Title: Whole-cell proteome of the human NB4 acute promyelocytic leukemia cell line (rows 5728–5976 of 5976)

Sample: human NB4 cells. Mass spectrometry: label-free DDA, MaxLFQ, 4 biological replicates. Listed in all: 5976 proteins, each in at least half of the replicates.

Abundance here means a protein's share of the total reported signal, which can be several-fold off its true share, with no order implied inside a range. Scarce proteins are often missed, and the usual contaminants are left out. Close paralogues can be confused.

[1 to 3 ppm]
Gene name	Accession
ABI2	Q9NYB9
ACOX3	O15254
ACP3	P15309
ADAM9	Q13443
ADD2	P35612
ADGRE2	Q9UHX3
ADIPOR2	Q86V24
AGO3	Q9H9G7
AHCYL2	Q96HN2
ALG12	Q9BV10
AMD1	P17707
AMDHD2	Q9Y303
ANAPC13	Q9BS18
AP4M1	O00189
ARB2A	Q8WUF8
ARFRP1	Q13795
ARHGAP11A	Q6P4F7
ATF6B	Q99941
ATF7	P17544
BCL11A	Q9H165
BICD1	Q96G01
BPGM	P07738
C2orf69	Q8N8R5
C9orf40	Q8IXQ3
CAMKMT	Q7Z624
CBX2	Q14781
CCNT2	O60583
CDC42EP3	Q9UKI2
CDK17	Q00537
CDT1	Q9H211
CEBPG	P53567
CEMIP2	Q9UHN6
CENPP	Q6IPU0
CENPT	Q96BT3
CERCAM	Q5T4B2
CFAP36	Q96G28
CHM	P24386
CNOT8	Q9UFF9
COA5	Q86WW8
CPQ	Q9Y646
CUL7	Q14999
CYBRD1	Q53TN4
CYTH1	Q15438
DAAM1	Q9Y4D1
DCAF5	Q96JK2
DDHD2	O94830
DECR2	Q9NUI1
DENND1A	Q8TEH3
DHX32	Q7L7V1
DMAC2L	Q99766
DNAJB4	Q9UDY4
DNAJC1	Q96KC8
DNAJC12	Q9UKB3
DNAJC15	Q9Y5T4
DNHD1	Q96M86
DOCK10	Q96BY6
DTWD2	Q8NBA8
DVL3	Q92997
EAPP	Q56P03
ENGASE	Q8NFI3
ENPP4	Q9Y6X5
EPC1	Q9H2F5
ESCO2	Q56NI9
ETFRF1	Q6IPR1
ETS1	P14921
EXOG	Q9Y2C4
FAM117B	Q6P1L5
FAM3A	P98173
FAM83D	Q9H4H8
FBP1	P09467
FBXO11	Q86XK2
FCHO1	O14526
FHIT	P49789
FIZ1	Q96SL8
FOXP4	Q8IVH2
GBP5	Q96PP8
GFER	P55789
GMNN	O75496
GSTM4	Q03013
HAUS2	Q9NVX0
HDDC3	Q8N4P3
HEMK2	Q9Y5N5
HIP1R	O75146
HLCS	P50747
HUS1	O60921
IFIT3	O14879
IFT122	Q9HBG6
ILRUN	Q9H6K1
ING3	Q9NXR8
INPP1	P49441
INPP4B	O15327
ITFG1	Q8TB96
ITFG2	Q969R8
JAK3	P52333
KANSL1	Q7Z3B3
KBTBD2	Q8IY47
LATS1	O95835
LGALS8	O00214
LIAS	O43766
LIN28B	Q6ZN17
LIN54	Q6MZP7
LIN9	Q5TKA1
LMO7	Q8WWI1
LRRC20	Q8TCA0
LRRC42	Q9Y546
MAP4K1	Q92918
MBIP	Q9NS73
MCEE	Q96PE7
MEA1	Q16626
MED13L	Q71F56
MED31	Q9Y3C7
MICALL1	Q8N3F8
MIEF1	Q9NQG6
MKNK1	Q9BUB5
MLLT3	P42568
MRS2	Q9HD23
MSMO1	Q15800
MTMR1	Q13613
MTMR3	Q13615
MUL1	Q969V5
NAT1	P18440
NCOA7	Q8NI08
NECAP1	Q8NC96
NEDD4	P46934
NEIL3	Q8TAT5
NEK6	Q9HC98
NFE2	Q16621
NFIC	P08651
NOMO1	Q15155
NUDT2	P50583
OCRL	Q01968
OGFRL1	Q5TC84
PAGR1	Q9BTK6
PCYOX1L	Q8NBM8
PDCD7	Q8N8D1
PDZD11	Q5EBL8
PFKFB3	Q16875
PFKFB4	Q16877
PGM2L1	Q6PCE3
PGPEP1	Q9NXJ5
PHF21A	Q96BD5
PIK3CA	P42336
PLEKHF1	Q96S99
PLPP6	Q8IY26
PLSCR1	O15162
PPTC7	Q8NI37
PRUNE1	Q86TP1
R3HCC1	Q9Y3T6
RAB23	Q9ULC3
RAB33B	Q9H082
RAB5IF	Q9BUV8
RAI1	Q7Z5J4
RENBP	P51606
RERE	Q9P2R6
RETREG2	Q8NC44
RFK	Q969G6
RINL	Q6ZS11
RNF170	Q96K19
RPP14	O95059
RRAS	P10301
SCNM1	Q9BWG6
SDHD	O14521
SELENOS	Q9BQE4
SHFL	Q9NUL5
SIL1	Q9H173
SLC11A2	P49281
SLC12A2	P55011
SLC25A30	Q5SVS4
SLC27A1	Q6PCB7
SLC29A2	Q14542
SLC30A5	Q8TAD4
SLC30A6	Q6NXT4
SLC35A1	P78382
SLC35B1	P78383
SLC37A4	O43826
SLC66A2	Q8N2U9
SLC7A2	P52569
SMG5	Q9UPR3
SMG6	Q86US8
SMIM13	P0DJ93
SNRNP48	Q6IEG0
SNX4	O95219
SPARC	P09486
SPDL1	Q96EA4
SPRYD3	Q8NCJ5
STIM2	Q9P246
STX2	P32856
TAB2	Q9NYJ8
TATDN2	Q93075
TAX1BP3	O14907
TENT5A	Q96IP4
THEMIS2	Q5TEJ8
TIMM17A	Q99595
TNIP1	Q15025
TNRC6B	Q9UPQ9
TP53BP2	Q13625
TPK1	Q9H3S4
TRIM14	Q14142
TRIM22	Q8IYM9
TRIP10	Q15642
TSC22D2	O75157
TTYH3	Q9C0H2
TUBGCP5	Q96RT8
UQCC4	Q4G0I0
USF2	Q15853
WDFY2	Q96P53
WDR13	Q9H1Z4
WDR81	Q562E7
WRAP53	Q9BUR4
XPA	P23025
XRCC3	O43542
YIF1B	Q5BJH7
YOD1	Q5VVQ6
YPEL5	P62699
YY2	O15391
ZBTB33	Q86T24
ZDHHC2	Q9UIJ5
ZFAND5	O76080
ZHX2	Q9Y6X8
ZNF316	A6NFI3
ZNF430	Q9H8G1
ZZZ3	Q8IYH5

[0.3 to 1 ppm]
Gene	Accession
ABL2	P42684
ATG12	O94817
CRTC1	Q6UUV9
CRYL1	Q9Y2S2
DENND1C	Q8IV53
DFFB	O76075
DGLUCY	Q7Z3D6
DXO	O77932
ERF	P50548
FCER1G	P30273
GALNT3	Q14435
GNPTAB	Q3T906
GPATCH2L	Q9NWQ4
ISCA1	Q9BUE6
KDM8	Q8N371
MBTD1	Q05BQ5
PHACTR3	Q96KR7
PIGX	Q8TBF5
SLC2A6	Q9UGQ3
SNX11	Q9Y5W9
SV2A	Q7L0J3
TENT2	Q6PIY7
TOMM40L	Q969M1
TRPM2	O94759
WDR54	Q9H977
ZBTB9	Q96C00
ZHX3	Q9H4I2